# Gallus gallus HK1 (Hexokinase)

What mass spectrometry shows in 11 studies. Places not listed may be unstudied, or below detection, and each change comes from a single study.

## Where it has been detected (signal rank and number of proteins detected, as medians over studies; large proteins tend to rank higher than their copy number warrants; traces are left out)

• brain	no. 130 of 6300 (1 study)
• embryonic fibroblasts	no. 130 of 2300 (1 study)
• DT40 cells	no. 200 of 5100 (2 studies, 180 to 220)
• chondrogenic micromass culture	no. 270 of 5900 (1 study)
• breast muscle	no. 280 of 840 (2 studies, 200 to 370)
• bursa of Fabricius (Gallus gallus with Reticuloendotheliosis virus)	no. 850 of 5600 (1 study)
• midbrain	no. 990 of 5800 (1 study)
• liver	no. 2200 of 5300 (1 study)

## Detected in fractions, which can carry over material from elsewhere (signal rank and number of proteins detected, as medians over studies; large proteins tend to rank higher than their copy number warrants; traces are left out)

• pectoralis major muscle, sarcoplasmic reticulum	no. 380 of 1700 (1 study)

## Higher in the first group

• chondrogenic micromass cultures from chicken embryonic limb bud chondroprogenitor cells; day 15 vs day 1 of chondrogenic culture: 2.8x (n=3)
• chondrogenic micromass cultures from chicken embryonic limb bud chondroprogenitor cells; day 6 vs day 1 of chondrogenic culture: 1.9x (n=3)